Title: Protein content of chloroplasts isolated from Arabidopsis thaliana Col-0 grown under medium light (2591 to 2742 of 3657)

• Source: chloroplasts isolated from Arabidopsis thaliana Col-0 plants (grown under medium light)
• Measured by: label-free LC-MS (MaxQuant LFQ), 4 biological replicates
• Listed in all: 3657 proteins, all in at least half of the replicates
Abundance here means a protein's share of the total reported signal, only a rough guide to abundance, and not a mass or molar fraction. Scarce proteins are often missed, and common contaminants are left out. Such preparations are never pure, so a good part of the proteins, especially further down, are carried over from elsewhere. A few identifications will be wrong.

{"gene or accession": "AT3G19740", "protein": "P-loop containing nucleoside triphosphate hydrolases superfamily protein", "amount (ppm)": 24, "found in": "4/4", "annotated in": ""}
{"gene or accession": "PDP3", "protein": "PWWP domain-containing protein 3", "amount (ppm)": 24, "found in": "4/4", "annotated in": "nucleus"}
{"gene or accession": "SGPP", "protein": "Haloacid dehalogenase-like hydrolase domain-containing protein Sgpp", "amount (ppm)": 24, "found in": "4/4", "annotated in": ""}
{"gene or accession": "AT1G43860", "protein": "sequence-specific DNA binding transcription factor", "amount (ppm)": 24, "found in": "4/4", "annotated in": ""}
{"gene or accession": "PUMPKIN", "protein": "Uridylate kinase PUMPKIN, chloroplastic", "amount (ppm)": 24, "found in": "4/4", "annotated in": "plastid and chloroplast"}
{"gene or accession": "AT3G03060", "protein": "P-loop containing nucleoside triphosphate hydrolases superfamily protein", "amount (ppm)": 24, "found in": "4/4", "annotated in": ""}
{"gene or accession": "At1g65220", "protein": "ARM repeat superfamily protein", "amount (ppm)": 24, "found in": "4/4", "annotated in": ""}
{"gene or accession": "WDR12", "protein": "Ribosome biogenesis protein WDR12 homolog", "amount (ppm)": 24, "found in": "3/4", "annotated in": "nucleus and nucleolus"}
{"gene or accession": "GTL1", "protein": "Trihelix transcription factor GTL1", "amount (ppm)": 24, "found in": "4/4", "annotated in": "nucleus"}
{"gene or accession": "RPP8", "protein": "Disease resistance protein RPP8", "amount (ppm)": 24, "found in": "3/4", "annotated in": "cell membrane"}
{"gene or accession": "UBA2", "protein": "Ubiquitin-activating enzyme E1 2", "amount (ppm)": 24, "found in": "4/4", "annotated in": ""}
{"gene or accession": "At4g34950", "protein": "Major facilitator superfamily protein", "amount (ppm)": 24, "found in": "4/4", "annotated in": ""}
{"gene or accession": "SH3P1", "protein": "SH3 domain-containing protein 1", "amount (ppm)": 24, "found in": "4/4", "annotated in": "cytoplasmic vesicle and clathrin-coated vesicle"}
{"gene or accession": "RHM3", "protein": "Trifunctional UDP-glucose 4,6-dehydratase/UDP-4-keto-6-deoxy-D-glucose 3,5-epimerase/UDP-4-keto-L-rhamnose-reductase RHM3", "amount (ppm)": 24, "found in": "4/4", "annotated in": ""}
{"gene or accession": "At2g40090", "protein": "Putative ABC1 protein At2g40090", "amount (ppm)": 24, "found in": "4/4", "annotated in": ""}
{"gene or accession": "FIM1", "protein": "Fimbrin-1", "amount (ppm)": 24, "found in": "4/4", "annotated in": "cytoplasm and cytoskeleton"}
{"gene or accession": "RAF1.2", "protein": "Rubisco accumulation factor 1.2, chloroplastic", "amount (ppm)": 24, "found in": "4/4", "annotated in": "plastid and chloroplast"}
{"gene or accession": "RIN1", "protein": "RuvB-like protein 1", "amount (ppm)": 24, "found in": "3/4", "annotated in": "nucleus"}
{"gene or accession": "LPEAT1", "protein": "Lysophospholipid acyltransferase LPEAT1", "amount (ppm)": 24, "found in": "3/4", "annotated in": "endoplasmic reticulum"}
{"gene or accession": "DOT2", "protein": "SART-1 family protein DOT2", "amount (ppm)": 24, "found in": "4/4", "annotated in": "nucleus"}
{"gene or accession": "TUBB6", "protein": "Tubulin beta-6 chain", "amount (ppm)": 24, "found in": "3/4", "annotated in": "cytoplasm and cytoskeleton"}
{"gene or accession": "PRS1", "protein": "Ribose-phosphate pyrophosphokinase 1, chloroplastic", "amount (ppm)": 24, "found in": "3/4", "annotated in": "plastid and chloroplast"}
{"gene or accession": "At4g17270/At5g47540", "protein": "Putative MO25-like protein At4g17270", "amount (ppm)": 24, "found in": "4/4", "annotated in": ""}
{"gene or accession": "ARP7", "protein": "Actin-related protein 7", "amount (ppm)": 24, "found in": "4/4", "annotated in": "nucleus and cytoplasm"}
{"gene or accession": "AT5G53620", "protein": "RNA polymerase II degradation factor", "amount (ppm)": 24, "found in": "4/4", "annotated in": ""}
{"gene or accession": "POT3", "protein": "Potassium transporter 3", "amount (ppm)": 24, "found in": "4/4", "annotated in": "cell membrane"}
{"gene or accession": "AK1", "protein": "Aspartokinase 1, chloroplastic", "amount (ppm)": 24, "found in": "4/4", "annotated in": "plastid and chloroplast"}
{"gene or accession": "AT5G51410.5", "protein": "LUC7 N terminus domain-containing protein", "amount (ppm)": 24, "found in": "4/4", "annotated in": ""}
{"gene or accession": "NAP1;3", "protein": "Nucleosome assembly protein 1;3", "amount (ppm)": 24, "found in": "4/4", "annotated in": "nucleus and cytoplasm"}
{"gene or accession": "VPS39", "protein": "Vacuolar sorting protein 39", "amount (ppm)": 24, "found in": "4/4", "annotated in": "cytoplasm and vacuole"}
{"gene or accession": "GAUT1", "protein": "Polygalacturonate 4-alpha-galacturonosyltransferase", "amount (ppm)": 24, "found in": "4/4", "annotated in": "Golgi"}
{"gene or accession": "APT1", "protein": "Adenine phosphoribosyltransferase 1, chloroplastic", "amount (ppm)": 24, "found in": "3/4", "annotated in": "plastid and chloroplast"}
{"gene or accession": "AHASS2", "protein": "Acetolactate synthase small subunit 2, chloroplastic", "amount (ppm)": 24, "found in": "4/4", "annotated in": "plastid and chloroplast"}
{"gene or accession": "SRK2D/SRK2I/SRK2E", "protein": "Serine/threonine-protein kinase SRK2D", "amount (ppm)": 23, "found in": "4/4", "annotated in": ""}
{"gene or accession": "RAD23D", "protein": "Ubiquitin receptor RAD23d", "amount (ppm)": 23, "found in": "4/4", "annotated in": "nucleus and cytoplasm"}
{"gene or accession": "AT3G06040", "protein": "Ribosomal protein L12/ ATP-dependent Clp protease adaptor protein ClpS family protein", "amount (ppm)": 23, "found in": "4/4", "annotated in": ""}
{"gene or accession": "At1g04970", "protein": "Putative BPI/LBP family protein At1g04970", "amount (ppm)": 23, "found in": "3/4", "annotated in": ""}
{"gene or accession": "UGT86A1", "protein": "UDP-glycosyltransferase 86A1", "amount (ppm)": 23, "found in": "3/4", "annotated in": ""}
{"gene or accession": "At1g60420", "protein": "Probable nucleoredoxin 1", "amount (ppm)": 23, "found in": "4/4", "annotated in": ""}
{"gene or accession": "AT3G13200.1", "protein": "EMBRYO DEFECTIVE 2769", "amount (ppm)": 23, "found in": "4/4", "annotated in": ""}
{"gene or accession": "EIN2", "protein": "Ethylene-insensitive protein 2", "amount (ppm)": 23, "found in": "4/4", "annotated in": "endoplasmic reticulum and nucleus"}
{"gene or accession": "QQT2", "protein": "GPN-loop GTPase QQT2", "amount (ppm)": 23, "found in": "4/4", "annotated in": "cytoplasm and nucleus"}
{"gene or accession": "AT5G06660", "protein": "transmembrane/coiled-coil protein (Protein of unknown function DUF106%2C transmembrane)", "amount (ppm)": 23, "found in": "4/4", "annotated in": ""}
{"gene or accession": "AT4G09040", "protein": "RNA-binding (RRM/RBD/RNP motifs) family protein", "amount (ppm)": 23, "found in": "3/4", "annotated in": ""}
{"gene or accession": "RRC1", "protein": "Protein RRC1", "amount (ppm)": 23, "found in": "3/4", "annotated in": "nucleus"}
{"gene or accession": "UGT71B7", "protein": "UDP-glycosyltransferase 71B7", "amount (ppm)": 23, "found in": "2/4", "annotated in": ""}
{"gene or accession": "4CLL9", "protein": "4-coumarate--CoA ligase-like 9", "amount (ppm)": 23, "found in": "4/4", "annotated in": "peroxisome"}
{"gene or accession": "AT3G17340", "protein": "ARM repeat superfamily protein", "amount (ppm)": 23, "found in": "3/4", "annotated in": ""}
{"gene or accession": "STT3B", "protein": "Dolichyl-diphosphooligosaccharide--protein glycosyltransferase subunit STT3B", "amount (ppm)": 23, "found in": "3/4", "annotated in": "endoplasmic reticulum"}
{"gene or accession": "PME1", "protein": "Pectinesterase 1", "amount (ppm)": 23, "found in": "4/4", "annotated in": "secreted and cell wall"}
{"gene or accession": "AT5G27970", "protein": "ARM repeat superfamily protein", "amount (ppm)": 23, "found in": "4/4", "annotated in": ""}
{"gene or accession": "SOT11", "protein": "Cytosolic sulfotransferase 11", "amount (ppm)": 23, "found in": "4/4", "annotated in": "cytoplasm"}
{"gene or accession": "SMP2", "protein": "Pre-mRNA-splicing factor SLU7-B", "amount (ppm)": 23, "found in": "4/4", "annotated in": "nucleus"}
{"gene or accession": "ARP4", "protein": "Actin-related protein 4", "amount (ppm)": 23, "found in": "4/4", "annotated in": "nucleus and cytoplasm"}
{"gene or accession": "TOL9", "protein": "TOM1-like protein 9", "amount (ppm)": 23, "found in": "4/4", "annotated in": "cytoplasm and membrane"}
{"gene or accession": "AIG2A", "protein": "Protein AIG2 A", "amount (ppm)": 23, "found in": "3/4", "annotated in": ""}
{"gene or accession": "KIN10", "protein": "SNF1-related protein kinase catalytic subunit alpha KIN10", "amount (ppm)": 23, "found in": "4/4", "annotated in": "plastid and chloroplast"}
{"gene or accession": "AT2G36290", "protein": "alpha/beta-Hydrolases superfamily protein", "amount (ppm)": 23, "found in": "3/4", "annotated in": ""}
{"gene or accession": "RBP45A", "protein": "Polyadenylate-binding protein RBP45A", "amount (ppm)": 23, "found in": "4/4", "annotated in": "nucleus"}
{"gene or accession": "RHM2", "protein": "Trifunctional UDP-glucose 4,6-dehydratase/UDP-4-keto-6-deoxy-D-glucose 3,5-epimerase/UDP-4-keto-L-rhamnose-reductase RHM2", "amount (ppm)": 23, "found in": "4/4", "annotated in": ""}
{"gene or accession": "UREG", "protein": "Urease accessory protein G", "amount (ppm)": 23, "found in": "3/4", "annotated in": ""}
{"gene or accession": "At5g14170", "protein": "SWI/SNF complex component SNF12 homolog", "amount (ppm)": 23, "found in": "4/4", "annotated in": "nucleus"}
{"gene or accession": "At3g63260", "protein": "non-specific serine/threonine protein kinase", "amount (ppm)": 23, "found in": "4/4", "annotated in": ""}
{"gene or accession": "At1g52740", "protein": "Probable histone H2A variant 3", "amount (ppm)": 23, "found in": "3/4", "annotated in": "nucleus and chromosome"}
{"gene or accession": "At2g43235", "protein": "phosphoribosylformylglycinamidine synthase", "amount (ppm)": 23, "found in": "4/4", "annotated in": ""}
{"gene or accession": "AT1G52670", "protein": "BCCP-Like Protein 1", "amount (ppm)": 23, "found in": "4/4", "annotated in": ""}
{"gene or accession": "PBD2/PBD1", "protein": "Proteasome subunit beta type-2-B", "amount (ppm)": 23, "found in": "4/4", "annotated in": "cytoplasm and nucleus"}
{"gene or accession": "FEY", "protein": "Dehydrogenase/reductase SDR family member FEY", "amount (ppm)": 23, "found in": "3/4", "annotated in": ""}
{"gene or accession": "PA200", "protein": "Proteasome activator subunit 4", "amount (ppm)": 23, "found in": "4/4", "annotated in": ""}
{"gene or accession": "SMC1", "protein": "Structural maintenance of chromosomes protein 1", "amount (ppm)": 23, "found in": "4/4", "annotated in": "nucleus and chromosome"}
{"gene or accession": "At2g35260", "protein": "CAAX protease self-immunity protein", "amount (ppm)": 23, "found in": "4/4", "annotated in": ""}
{"gene or accession": "GRV2", "protein": "DnaJ homolog subfamily C GRV2", "amount (ppm)": 23, "found in": "4/4", "annotated in": "endosome membrane"}
{"gene or accession": "OEP61", "protein": "Outer envelope protein 61", "amount (ppm)": 23, "found in": "4/4", "annotated in": "endoplasmic reticulum and plastid"}
{"gene or accession": "AT3G48060", "protein": "shuttle in chinese", "amount (ppm)": 23, "found in": "4/4", "annotated in": ""}
{"gene or accession": "At5g16590", "protein": "Probable inactive receptor kinase At5g16590", "amount (ppm)": 23, "found in": "4/4", "annotated in": "cell membrane"}
{"gene or accession": "MPA1", "protein": "Puromycin-sensitive aminopeptidase", "amount (ppm)": 23, "found in": "4/4", "annotated in": ""}
{"gene or accession": "WEB1", "protein": "Protein WEAK CHLOROPLAST MOVEMENT UNDER BLUE LIGHT 1", "amount (ppm)": 23, "found in": "4/4", "annotated in": "cytoplasm"}
{"gene or accession": "NDF5", "protein": "Protein NDH-DEPENDENT CYCLIC ELECTRON FLOW 5", "amount (ppm)": 23, "found in": "3/4", "annotated in": "plastid and chloroplast"}
{"gene or accession": "GMT1", "protein": "Glycosylinositol phosphorylceramide mannosyl transferase 1", "amount (ppm)": 23, "found in": "4/4", "annotated in": "Golgi"}
{"gene or accession": "GAUT4", "protein": "Probable galacturonosyltransferase 4", "amount (ppm)": 23, "found in": "4/4", "annotated in": "Golgi"}
{"gene or accession": "AT1G62850", "protein": "Class I peptide chain release factor", "amount (ppm)": 23, "found in": "4/4", "annotated in": ""}
{"gene or accession": "AT2G42310", "protein": "ESSS subunit of NADH:ubiquinone oxidoreductase (complex I) protein", "amount (ppm)": 23, "found in": "2/4", "annotated in": ""}
{"gene or accession": "SUC1", "protein": "Sucrose transport protein SUC1", "amount (ppm)": 23, "found in": "4/4", "annotated in": "membrane"}
{"gene or accession": "At5g64460", "protein": "Phosphoglycerate mutase-like protein 1", "amount (ppm)": 22, "found in": "4/4", "annotated in": ""}
{"gene or accession": "HOL3", "protein": "Probable thiol methyltransferase 2", "amount (ppm)": 22, "found in": "4/4", "annotated in": ""}
{"gene or accession": "SBP2", "protein": "Selenium-binding protein 2", "amount (ppm)": 22, "found in": "4/4", "annotated in": ""}
{"gene or accession": "AT4G13150", "protein": "transmembrane protein", "amount (ppm)": 22, "found in": "3/4", "annotated in": ""}
{"gene or accession": "AGD6", "protein": "Probable ADP-ribosylation factor GTPase-activating protein AGD6", "amount (ppm)": 22, "found in": "4/4", "annotated in": ""}
{"gene or accession": "WIT2", "protein": "WPP domain-interacting tail-anchored protein 2", "amount (ppm)": 22, "found in": "4/4", "annotated in": "membrane"}
{"gene or accession": "AT1G51560", "protein": "Pyridoxamine 5-phosphate oxidase family protein", "amount (ppm)": 22, "found in": "3/4", "annotated in": ""}
{"gene or accession": "At5g49930", "protein": "embryo defective 1441", "amount (ppm)": 22, "found in": "4/4", "annotated in": ""}
{"gene or accession": "ERDJ2B", "protein": "DnaJ protein ERDJ2B", "amount (ppm)": 22, "found in": "4/4", "annotated in": "endoplasmic reticulum"}
{"gene or accession": "XRN3", "protein": "5'-3' exoribonuclease 3", "amount (ppm)": 22, "found in": "4/4", "annotated in": "nucleus"}
{"gene or accession": "AT5G65750", "protein": "2-oxoglutarate dehydrogenase%2C E1 component", "amount (ppm)": 22, "found in": "4/4", "annotated in": ""}
{"gene or accession": "BSL1", "protein": "Serine/threonine-protein phosphatase BSL1", "amount (ppm)": 22, "found in": "3/4", "annotated in": "nucleus"}
{"gene or accession": "At3g13160", "protein": "Small ribosomal subunit protein mS79 (rPPR3b)", "amount (ppm)": 22, "found in": "4/4", "annotated in": "mitochondrion"}
{"gene or accession": "At2g48020", "protein": "Sugar transporter ERD6-like 7", "amount (ppm)": 22, "found in": "4/4", "annotated in": "membrane"}
{"gene or accession": "PP2AA3", "protein": "Serine/threonine-protein phosphatase 2A 65 kDa regulatory subunit A gamma isoform", "amount (ppm)": 22, "found in": "4/4", "annotated in": "cytoplasm and cytosol"}
{"gene or accession": "SWI3A", "protein": "SWI/SNF complex subunit SWI3A", "amount (ppm)": 22, "found in": "4/4", "annotated in": "nucleus"}
{"gene or accession": "AT3G05900", "protein": "neurofilament protein-like protein", "amount (ppm)": 22, "found in": "4/4", "annotated in": ""}
{"gene or accession": "MEFG2/MEFG1", "protein": "Elongation factor G-2, mitochondrial", "amount (ppm)": 22, "found in": "3/4", "annotated in": "mitochondrion"}
{"gene or accession": "At1g78850", "protein": "EP1-like glycoprotein 3", "amount (ppm)": 22, "found in": "4/4", "annotated in": "secreted and cell wall"}
{"gene or accession": "ABCI7", "protein": "Protein ABCI7, chloroplastic", "amount (ppm)": 22, "found in": "4/4", "annotated in": "plastid and chloroplast"}
{"gene or accession": "SAD2", "protein": "Importin beta-like SAD2", "amount (ppm)": 22, "found in": "4/4", "annotated in": "cytoplasm and nucleus"}
{"gene or accession": "NAGK", "protein": "Acetylglutamate kinase, chloroplastic", "amount (ppm)": 22, "found in": "4/4", "annotated in": "plastid and chloroplast"}
{"gene or accession": "RLK902", "protein": "Probable inactive receptor kinase RLK902", "amount (ppm)": 22, "found in": "4/4", "annotated in": "cell membrane"}
{"gene or accession": "At1g24050", "protein": "RNA-processing%2C Lsm domain-containing protein", "amount (ppm)": 22, "found in": "4/4", "annotated in": ""}
{"gene or accession": "CID11", "protein": "Polyadenylate-binding protein-interacting protein 11", "amount (ppm)": 22, "found in": "4/4", "annotated in": "nucleus"}
{"gene or accession": "At1g78010", "protein": "TrmE-type G domain-containing protein", "amount (ppm)": 22, "found in": "3/4", "annotated in": ""}
{"gene or accession": "NAI2", "protein": "TSA1-like protein", "amount (ppm)": 22, "found in": "4/4", "annotated in": "endoplasmic reticulum"}
{"gene or accession": "KEU", "protein": "SNARE-interacting protein KEULE", "amount (ppm)": 22, "found in": "4/4", "annotated in": "cytoplasm and membrane"}
{"gene or accession": "AT3G16220", "protein": "Putative eukaryotic LigT", "amount (ppm)": 22, "found in": "2/4", "annotated in": ""}
{"gene or accession": "CGR3", "protein": "Probable pectin methylesterase CGR3", "amount (ppm)": 22, "found in": "4/4", "annotated in": "Golgi"}
{"gene or accession": "CRK7", "protein": "Cysteine-rich receptor-like protein kinase 7", "amount (ppm)": 22, "found in": "4/4", "annotated in": "membrane"}
{"gene or accession": "MOS4", "protein": "Pre-mRNA-splicing factor SPF27 homolog", "amount (ppm)": 22, "found in": "4/4", "annotated in": "nucleus"}
{"gene or accession": "CLPS3", "protein": "Protein CLP1 homolog", "amount (ppm)": 22, "found in": "4/4", "annotated in": "nucleus"}
{"gene or accession": "ALDH3H1", "protein": "Aldehyde dehydrogenase family 3 member H1", "amount (ppm)": 22, "found in": "3/4", "annotated in": ""}
{"gene or accession": "SEC13B", "protein": "Protein transport protein SEC13 homolog B", "amount (ppm)": 22, "found in": "4/4", "annotated in": "Golgi and endoplasmic reticulum"}
{"gene or accession": "EBP2", "protein": "Probable rRNA-processing protein EBP2 homolog", "amount (ppm)": 22, "found in": "4/4", "annotated in": "nucleus and nucleolus"}
{"gene or accession": "DSK2B", "protein": "Ubiquitin domain-containing protein DSK2b", "amount (ppm)": 22, "found in": "4/4", "annotated in": "nucleus and cytoplasm"}
{"gene or accession": "AT1G32520", "protein": "TLDc domain protein", "amount (ppm)": 21, "found in": "3/4", "annotated in": ""}
{"gene or accession": "RAP74", "protein": "Transcription initiation factor IIF subunit alpha", "amount (ppm)": 21, "found in": "4/4", "annotated in": "nucleus"}
{"gene or accession": "RAD23C", "protein": "Ubiquitin receptor RAD23c", "amount (ppm)": 21, "found in": "4/4", "annotated in": "nucleus and cytoplasm"}
{"gene or accession": "At5g51840", "protein": "junctophilin-like protein", "amount (ppm)": 21, "found in": "3/4", "annotated in": ""}
{"gene or accession": "LIG1", "protein": "DNA ligase 1", "amount (ppm)": 21, "found in": "4/4", "annotated in": "mitochondrion and nucleus"}
{"gene or accession": "SWA1", "protein": "Protein SLOW WALKER 1", "amount (ppm)": 21, "found in": "4/4", "annotated in": "nucleus and nucleolus"}
{"gene or accession": "CCB2", "protein": "Protein COFACTOR ASSEMBLY OF COMPLEX C SUBUNIT B CCB2, chloroplastic", "amount (ppm)": 21, "found in": "3/4", "annotated in": "plastid and chloroplast"}
{"gene or accession": "AT1G05320", "protein": "myosin heavy chain%2C embryonic smooth protein", "amount (ppm)": 21, "found in": "4/4", "annotated in": ""}
{"gene or accession": "AT4G23620", "protein": "Ribosomal protein L25/Gln-tRNA synthetase%2C anti-codon-binding domain-containing protein", "amount (ppm)": 21, "found in": "3/4", "annotated in": ""}
{"gene or accession": "RPS7A", "protein": "Small ribosomal subunit protein eS7z", "amount (ppm)": 21, "found in": "2/4", "annotated in": ""}
{"gene or accession": "AT5G44730", "protein": "Haloacid dehalogenase-like hydrolase (HAD) superfamily protein", "amount (ppm)": 21, "found in": "4/4", "annotated in": ""}
{"gene or accession": "OFUT15", "protein": "O-fucosyltransferase 15", "amount (ppm)": 21, "found in": "4/4", "annotated in": "membrane"}
{"gene or accession": "PHOX3", "protein": "Protein PHOX3", "amount (ppm)": 21, "found in": "4/4", "annotated in": ""}
{"gene or accession": "SCD2", "protein": "Coiled-coil domain-containing protein SCD2", "amount (ppm)": 21, "found in": "3/4", "annotated in": "cell membrane and cytoplasmic vesicle"}
{"gene or accession": "VIII-1", "protein": "Myosin-1", "amount (ppm)": 21, "found in": "4/4", "annotated in": "cell junction and plasmodesma"}
{"gene or accession": "AT1G57770", "protein": "FAD/NAD(P)-binding oxidoreductase family protein", "amount (ppm)": 21, "found in": "3/4", "annotated in": ""}
{"gene or accession": "TIC32", "protein": "Short-chain dehydrogenase TIC 32, chloroplastic", "amount (ppm)": 21, "found in": "4/4", "annotated in": "plastid and chloroplast"}
{"gene or accession": "HDA19", "protein": "Histone deacetylase 19", "amount (ppm)": 21, "found in": "4/4", "annotated in": "nucleus"}
{"gene or accession": "NPSN13", "protein": "Novel plant SNARE 13", "amount (ppm)": 21, "found in": "3/4", "annotated in": "membrane"}
{"gene or accession": "At5g22620", "protein": "Probable 2-carboxy-D-arabinitol-1-phosphatase", "amount (ppm)": 21, "found in": "4/4", "annotated in": "plastid and chloroplast"}
{"gene or accession": "VPS33", "protein": "Vacuolar protein-sorting-associated protein 33 homolog", "amount (ppm)": 21, "found in": "4/4", "annotated in": "vacuole and prevacuolar compartment membrane"}
{"gene or accession": "ETFA", "protein": "Electron transfer flavoprotein subunit alpha, mitochondrial", "amount (ppm)": 21, "found in": "4/4", "annotated in": "mitochondrion"}
{"gene or accession": "INVA", "protein": "Alkaline/neutral invertase A, mitochondrial", "amount (ppm)": 21, "found in": "3/4", "annotated in": "mitochondrion"}
{"gene or accession": "AT3G16230", "protein": "Putative eukaryotic LigT", "amount (ppm)": 21, "found in": "4/4", "annotated in": ""}
{"gene or accession": "UBC4/UBC5", "protein": "Ubiquitin-conjugating enzyme E2 4", "amount (ppm)": 21, "found in": "4/4", "annotated in": ""}
{"gene or accession": "TOL2", "protein": "TOM1-like protein 2", "amount (ppm)": 21, "found in": "3/4", "annotated in": "cytoplasm and membrane"}
{"gene or accession": "AT1G70190", "protein": "ribosomal protein L7/L12 domain-containing protein", "amount (ppm)": 21, "found in": "4/4", "annotated in": ""}
{"gene or accession": "AT4G10050", "protein": "protein phosphatase methylesterase", "amount (ppm)": 21, "found in": "4/4", "annotated in": ""}
{"gene or accession": "DRG1/DRG2", "protein": "Developmentally-regulated G-protein 1", "amount (ppm)": 21, "found in": "3/4", "annotated in": "cytoplasmic vesicle and cytoplasm"}
{"gene or accession": "AT4G33740", "protein": "myb-like protein X", "amount (ppm)": 21, "found in": "4/4", "annotated in": ""}
{"gene or accession": "RAF20", "protein": "RAF-like serine/threonine-protein kinase 20", "amount (ppm)": 21, "found in": "4/4", "annotated in": "cytoplasm"}
{"gene or accession": "RPL13D", "protein": "Large ribosomal subunit protein eL13x", "amount (ppm)": 21, "found in": "3/4", "annotated in": ""}